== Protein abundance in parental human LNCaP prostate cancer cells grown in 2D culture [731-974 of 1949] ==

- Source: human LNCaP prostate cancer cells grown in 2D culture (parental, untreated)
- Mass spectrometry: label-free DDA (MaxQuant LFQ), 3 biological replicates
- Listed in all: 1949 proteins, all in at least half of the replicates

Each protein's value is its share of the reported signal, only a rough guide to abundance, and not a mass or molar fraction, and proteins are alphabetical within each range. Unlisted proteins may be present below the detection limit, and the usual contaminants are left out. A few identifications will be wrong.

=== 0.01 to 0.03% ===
ATP-binding cassette sub-family E member 1 (ABCE1) [P61221]; Acetyl-CoA carboxylase 1 (ACACA) [Q13085]; Apoptotic chromatin condensation inducer in the nucleus (ACIN1) [Q9UKV3]; Acyl-coenzyme A thioesterase 1 (ACOT1/ACOT2) [Q86TX2]; Peroxisomal acyl-coenzyme A oxidase 1 (ACOX1) [Q15067]; Long-chain-fatty-acid--CoA ligase 1 (ACSL1) [P33121]; Fatty acid CoA ligase Acsl3 (ACSL3) [O95573]; Actin-related protein 2 (ACTR2) [P61160]; Alcohol dehydrogenase class-3 (ADH5) [P11766]; Adenylosuccinate lyase (ADSL) [P30566]; Neuroblast differentiation-associated protein AHNAK (AHNAK) [Q09666]; Axin interactor, dorsalization-associated protein (AIDA) [Q96BJ3]; GTP:AMP phosphotransferase AK3, mitochondrial (AK3) [Q9UIJ7]; Aldehyde dehydrogenase X, mitochondrial (ALDH1B1) [P30837]; Annexin A6 (ANXA6) [P08133]; AP-1 complex subunit beta-1 (AP1B1) [Q10567]; AP-2 complex subunit beta (AP2B1) [P63010]; ADP-ribosylation factor 4 (ARF4) [P18085]; Actin-related protein 2/3 complex subunit 2 (ARPC2) [O15144]; Actin-related protein 2/3 complex subunit 3 (ARPC3) [O15145]; Acid ceramidase (ASAH1) [Q13510]; ATPase family AAA domain-containing protein 3A (ATAD3A/ATAD3B) [Q9NVI7]; ATP synthase F(0) complex subunit g, mitochondrial (ATP5MG) [O75964]; V-type proton ATPase subunit B, brain isoform (ATP6V1B2) [P21281]; Ataxin-10 (ATXN10) [Q9UBB4].
B-cell receptor-associated protein 31 (BCAP31) [P51572]; BolA-like protein 2 (BOLA2) [Q9H3K6]; BRO1 domain-containing protein BROX (BROX) [Q5VW32]; Basigin (BSG) [P35613]; Transcription factor BTF3 (BTF3) [P20290]; Multifunctional protein CAD (CAD) [P27708]; Calpain-1 catalytic subunit (CAPN1) [P07384]; Calcium-regulated heat-stable protein 1 (CARHSP1) [Q9Y2V2]; Cysteine--tRNA ligase, cytoplasmic (CARS1) [P49589]; Coiled-coil domain-containing protein 124 (CCDC124) [Q96CT7]; Cadherin-1 (CDH1) [P12830]; Charged multivesicular body protein 4b (CHMP4B) [Q9H444]; Anamorsin (CIAPIN1) [Q6FI81]; Tetranectin (CLEC3B) [P05452]; ATP-dependent clpX-like chaperone, mitochondrial (CLPX) [O76031]; Clathrin light chain A (CLTA) [P09496]; COX assembly mitochondrial protein homolog (CMC1) [Q7Z7K0]; UMP-CMP kinase (CMPK1) [P30085]; Cytochrome c oxidase assembly factor 4 homolog, mitochondrial (COA4) [Q9NYJ1]; Cytochrome c oxidase assembly factor 6 homolog (COA6) [Q5JTJ3]; Coatomer subunit epsilon (COPE) [O14579]; COP9 signalosome complex subunit 2 (COPS2) [P61201]; COP9 signalosome complex subunit 6 (COPS6) [Q7L5N1]; Coatomer subunit zeta-1 (COPZ1) [P61923]; Coronin-1B (CORO1B) [Q9BR76].
Carnitine O-palmitoyltransferase 2, mitochondrial (CPT2) [P23786]; Casein kinase II subunit beta (CSNK2B) [P67870]; Catenin alpha-2 (CTNNA2) [P26232]; Cytochrome c1, heme protein, mitochondrial (CYC1) [P08574]; m7GpppX diphosphatase (DCPS) [Q96C86]; Probable ATP-dependent RNA helicase DDX46 (DDX46) [Q7L014]; DNA fragmentation factor subunit alpha (DFFA) [O00273]; Dehydrogenase/reductase SDR family member 7 (DHRS7) [Q9Y394]; Dihydrolipoyllysine-residue acetyltransferase component of pyruvate dehydrogenase complex, mitochondrial (DLAT) [P10515]; DnaJ homolog subfamily A member 3, mitochondrial (DNAJA3) [Q96EY1]; DnaJ homolog subfamily B member 1 (DNAJB1) [P25685]; DnaJ homolog subfamily C member 8 (DNAJC8) [O75937]; Dipeptidyl peptidase 3 (DPP3) [Q9NY33]; Dipeptidyl peptidase 2 (DPP7) [Q9UHL4]; Protein dpy-30 homolog (DPY30) [Q9C005]; Endothelial differentiation-related factor 1 (EDF1) [O60869]; Eukaryotic translation initiation factor 1 (EIF1) [P41567]; Eukaryotic translation initiation factor 3 subunit E (EIF3E) [P60228]; Eukaryotic translation initiation factor 4E (EIF4E) [P06730]; Eukaryotic translation initiation factor 5B (EIF5B) [O60841]; Emerin (EMD) [P50402]; Protein enabled homolog (ENAH) [Q8N8S7]; Endoplasmic reticulum-Golgi intermediate compartment protein 1 (ERGIC1) [Q969X5]; Extended synaptotagmin-1 (ESYT1) [Q9BSJ8]; Ezrin (EZR) [P15311].
Constitutive coactivator of PPAR-gamma-like protein 1 (FAM120A) [Q9NZB2]; Protein FAM162A (FAM162A) [Q96A26]; Protein FAM98B (FAM98B) [Q52LJ0]; NADPH:adrenodoxin oxidoreductase, mitochondrial (FDXR) [P22570]; Flap endonuclease 1 (FEN1) [P39748]; Peptidyl-prolyl cis-trans isomerase FKBP10 (FKBP10) [Q96AY3]; Glycine cleavage system H protein, mitochondrial (GCSH) [P23434]; Growth/differentiation factor 15 (GDF15) [Q99988]; Elongation factor G, mitochondrial (GFM1) [Q96RP9]; Mannose-1-phosphate guanylyltransferase catalytic subunit beta (GMPPB) [Q9Y5P6]; Phospholipid hydroperoxide glutathione peroxidase GPX4 (GPX4) [P36969]; Growth factor receptor-bound protein 2 (GRB2) [P62993]; General transcription factor II-I (GTF2I) [P78347]; GTP-binding protein 4 (GTPBP4) [Q9BZE4]; Histone H1.0 (H1-0) [P07305]; Histone H1.10 (H1-10) [Q92522]; 3-hydroxyisobutyrate dehydrogenase, mitochondrial (HIBADH) [P31937]; Heterogeneous nuclear ribonucleoprotein U-like protein 1 (HNRNPUL1) [Q9BUJ2]; Hydroxysteroid dehydrogenase-like protein 2 (HSDL2) [Q6YN16]; E3 ubiquitin-protein ligase HUWE1 (HUWE1) [Q7Z6Z7]; Isoleucine--tRNA ligase, mitochondrial (IARS2) [Q9NSE4]; Isocitrate dehydrogenase [NAD] subunit alpha, mitochondrial (IDH3A) [P50213]; Importin-5 (IPO5) [O00410]; Importin-7 (IPO7) [O95373]; Ras GTPase-activating-like protein IQGAP1 (IQGAP1) [P46940].
Isochorismatase domain-containing protein 2 (ISOC2) [Q96AB3]; Importin subunit alpha-1 (KPNA2) [P52292]; Lysosome-associated membrane glycoprotein 2 (LAMP2) [P13473]; Mitochondrial proton/calcium exchanger protein (LETM1) [O95202]; Lipoma-preferred partner (LPP) [Q93052]; Leucine-rich repeat flightless-interacting protein 1 (LRRFIP1) [Q32MZ4]; Acyl-protein thioesterase 1 (LYPLA1) [O75608]; Complex III assembly factor LYRM7 (LYRM7) [Q5U5X0]; Mitogen-activated protein kinase 1 (MAPK1) [P28482]; Myristoylated alanine-rich C-kinase substrate (MARCKS) [P29966]; Malignant T-cell-amplified sequence 1 (MCTS1) [Q9ULC4]; Microsomal glutathione S-transferase 1 (MGST1) [P10620]; Protein MIX23 (MIX23) [Q4VC31]; Mannose-6-phosphate isomerase (MPI) [P34949]; 3-mercaptopyruvate sulfurtransferase (MPST) [P25325]; S-methyl-5'-thioadenosine phosphorylase (MTAP) [Q13126]; Protein LYRIC (MTDH) [Q86UE4]; N-alpha-acetyltransferase 15, NatA auxiliary subunit (NAA15) [Q9BXJ9]; NEDD8-activating enzyme E1 regulatory subunit (NAE1) [Q13564]; Alpha-soluble NSF attachment protein (NAPA) [P54920]; NAD(P)H-hydrate epimerase (NAXE) [Q8NCW5]; Cytochrome c oxidase subunit NDUFA4 (NDUFA4) [O00483]; NADH dehydrogenase [ubiquinone] 1 alpha subcomplex subunit 5 (NDUFA5) [Q16718]; NADH dehydrogenase [ubiquinone] 1 alpha subcomplex subunit 8 (NDUFA8) [P51970]; NADH dehydrogenase [ubiquinone] 1 beta subcomplex subunit 10 (NDUFB10) [O96000].
NADH dehydrogenase [ubiquinone] iron-sulfur protein 3, mitochondrial (NDUFS3) [O75489]; NADH dehydrogenase [ubiquinone] iron-sulfur protein 6, mitochondrial (NDUFS6) [O75380]; Protein NipSnap homolog 2 (NIPSNAP2) [O75323]; Neurolysin, mitochondrial (NLN) [Q9BYT8]; 28S rRNA (cytosine(4447)-C(5))-methyltransferase (NOP2) [P46087]; Nucleoplasmin-3 (NPM3) [O75607]; RNA cytosine C(5)-methyltransferase NSUN2 (NSUN2) [Q08J23]; NudC domain-containing protein 2 (NUDCD2) [Q8WVJ2]; Acyl-coenzyme A diphosphatase NUDT19 (NUDT19) [A8MXV4]; ADP-sugar pyrophosphatase (NUDT5) [Q9UKK9]; Nuclear pore complex protein Nup93 (NUP93) [Q8N1F7]; OCIA domain-containing protein 1 (OCIAD1) [Q9NX40]; Oxysterol-binding protein 1 (OSBP) [P22059]; Ubiquitin thioesterase OTUB1 (OTUB1) [Q96FW1]; Polyadenylate-binding protein 4 (PABPC4) [Q13310]; Platelet-activating factor acetylhydrolase IB subunit alpha2 (PAFAH1B2) [P68402]; Serine/threonine-protein kinase PAK 2 (PAK2) [Q13177]; Pyruvate carboxylase, mitochondrial (PC) [P11498]; Protein-L-isoaspartate(D-aspartate) O-methyltransferase (PCMT1) [P22061]; Programmed cell death protein 6 (PDCD6) [O75340]; Protein disulfide-isomerase A5 (PDIA5) [Q14554]; Pyridoxal kinase (PDXK) [O00764]; Astrocytic phosphoprotein PEA-15 (PEA15) [Q15121]; Peroxisomal biogenesis factor 19 (PEX19) [P40855]; Prefoldin subunit 2 (PFDN2) [Q9UHV9].
Serine/threonine-protein phosphatase PGAM5, mitochondrial (PGAM5) [Q96HS1]; Membrane-associated progesterone receptor component 1 (PGRMC1) [O00264]; 14 kDa phosphohistidine phosphatase (PHPT1) [Q9NRX4]; Presequence protease, mitochondrial (PITRM1) [Q5JRX3]; Mitochondrial-processing peptidase subunit beta (PMPCB) [O75439]; Serine/threonine-protein phosphatase PP1-beta catalytic subunit (PPP1CB) [P62140]; Protein phosphatase 3 catalytic subunit alpha (PPP3CA) [Q08209]; Palmitoyl-protein thioesterase 1 (PPT1) [P50897]; cAMP-dependent protein kinase type II-alpha regulatory subunit (PRKAR2A) [P13861]; Protein arginine N-methyltransferase 5 (PRMT5) [O14744]; Proteasome subunit beta type-2 (PSMB2) [P49721]; Proteasome subunit beta type-3 (PSMB3) [P49720]; Proteasome subunit beta type-7 (PSMB7) [Q99436]; 26S proteasome non-ATPase regulatory subunit 10 (PSMD10) [O75832]; 26S proteasome non-ATPase regulatory subunit 8 (PSMD8) [P48556]; 26S proteasome non-ATPase regulatory subunit 9 (PSMD9) [O00233]; Paraspeckle component 1 (PSPC1) [Q8WXF1]; Poly(U)-binding-splicing factor PUF60 (PUF60) [Q9UHX1]; Glycogen phosphorylase, brain form (PYGB) [P11216]; Partner of Y14 and mago (PYM1) [Q9BRP8]; Ras-related protein Rab-14 (RAB14) [P61106]; RNA-binding protein Raly (RALY) [Q9UKM9]; Histone-binding protein RBBP7 (RBBP7) [Q16576]; Radixin (RDX) [P35241]; Ribonuclease inhibitor (RNH1) [P13489].
Replication protein A 70 kDa DNA-binding subunit (RPA1) [P27694]; Large ribosomal subunit protein uL24 (RPL26) [P61254]; Large ribosomal subunit protein eL33 (RPL35A) [P18077]; Large ribosomal subunit protein eL38 (RPL38) [P63173]; Small ribosomal subunit protein uS8 (RPS15A) [P62244]; Small ribosomal subunit protein eS24 (RPS24) [P62847]; Ubiquitin-ribosomal protein eS31 fusion protein (RPS27A) [P62979]; Ribosomal L1 domain-containing protein 1 (RSL1D1) [O76021]; Scaffold attachment factor B1 (SAFB) [Q15424]; Specifically androgen-regulated gene protein (SARG) [Q9BW04]; Stromal cell-derived factor 2-like protein 1 (SDF2L1) [Q9HCN8]; Protein transport protein Sec16A (SEC16A) [O15027]; Vesicle-trafficking protein SEC22b (SEC22B) [O75396]; Protein transport protein Sec23A (SEC23A) [Q15436]; Protein transport protein Sec23B (SEC23B) [Q15437]; Protein transport protein Sec24C (SEC24C) [P53992]; Protein transport protein Sec31A (SEC31A) [O94979]; Protein transport protein Sec61 subunit alpha isoform 1 (SEC61A1) [P61619]; Septin-7 (SEPTIN7) [Q16181]; Splicing factor 3B subunit 5 (SF3B5) [Q9BWJ5]; SH3 domain-binding glutamic acid-rich-like protein 3 (SH3BGRL3) [Q9H299]; Shootin-1 (SHTN1) [A0MZ66]; Tricarboxylate transport protein, mitochondrial (SLC25A1) [P53007]; ADP/ATP translocase 3 (SLC25A6) [P12236]; Structural maintenance of chromosomes protein 1A (SMC1A) [Q14683].
U5 small nuclear ribonucleoprotein 40 kDa protein (SNRNP40) [Q96DI7]; U1 small nuclear ribonucleoprotein C (SNRPC) [P09234]; Small nuclear ribonucleoprotein F (SNRPF) [P62306]; Small nuclear ribonucleoprotein G (SNRPG/SNRPGP15) [P62308]; Spectrin alpha chain, non-erythrocytic 1 (SPTAN1) [Q13813]; Signal recognition particle subunit SRP68 (SRP68) [Q9UHB9]; Signal recognition particle subunit SRP72 (SRP72) [O76094]; SRSF protein kinase 1 (SRPK1) [Q96SB4]; Signal recognition particle receptor subunit beta (SRPRB) [Q9Y5M8]; Translocon-associated protein subunit delta (SSR4) [P51571]; Stathmin (STMN1) [P16949]; E3 ubiquitin-protein ligase CHIP (STUB1) [Q9UNE7]; Transcription elongation factor A protein 1 (TCEA1) [P23193]; Treacle protein (TCOF1) [Q13428]; Very-long-chain enoyl-CoA reductase (TECR) [Q9NZ01]; TIR domain-containing adapter molecule 2 (TICAM2/TMED7) [Q86XR7]; Mitochondrial import inner membrane translocase subunit Tim8 A (TIMM8A) [O60220]; Mitochondrial import inner membrane translocase subunit Tim9 (TIMM9) [Q9Y5J7]; Triokinase/FMN cyclase (TKFC) [Q3LXA3]; Translation machinery-associated protein 7 (TMA7) [Q9Y2S6]; 182 kDa tankyrase-1-binding protein (TNKS1BP1) [Q9C0C2]; Transportin-1 (TNPO1) [Q92973]; Transformer-2 protein homolog alpha (TRA2A) [Q13595]; E3 ubiquitin/ISG15 ligase TRIM25 (TRIM25) [Q14258]; Multifunctional methyltransferase subunit TRM112-like protein (TRMT112) [Q9UI30].
Elongation factor Ts, mitochondrial (TSFM) [P43897]; Translin (TSN) [Q15631]; U2 snRNP-associated SURP motif-containing protein (U2SURP) [O15042]; NEDD8-activating enzyme E1 catalytic subunit (UBA3) [Q8TBC4]; Ubiquitin-conjugating enzyme E2 K (UBE2K) [P61086]; (E3-independent) E2 ubiquitin-conjugating enzyme (UBE2O) [Q9C0C9]; Ubiquilin-2 (UBQLN2) [Q9UHD9]; Nucleolar transcription factor 1 (UBTF) [P17480]; Ubiquitin carboxyl-terminal hydrolase isozyme L3 (UCHL3) [P15374]; E3 UFM1-protein ligase 1 (UFL1) [O94874]; Ubiquitin-fold modifier 1 (UFM1) [P61960]; UDP-glucose:glycoprotein glucosyltransferase 1 (UGGT1) [Q9NYU2]; Vacuolar protein sorting-associated protein 29 (VPS29) [Q9UBQ0]; Methylosome protein WDR77 (WDR77) [Q9BQA1]; Xaa-Pro aminopeptidase 1 (XPNPEP1) [Q9NQW7]; Exportin-1 (XPO1) [O14980]; YTH domain-containing family protein 2 (YTHDF2) [Q9Y5A9]; Zinc finger CCCH-type antiviral protein 1 (ZC3HAV1) [Q7Z2W4]; BUB3-interacting and GLEBS motif-containing protein ZNF207 (ZNF207) [O43670].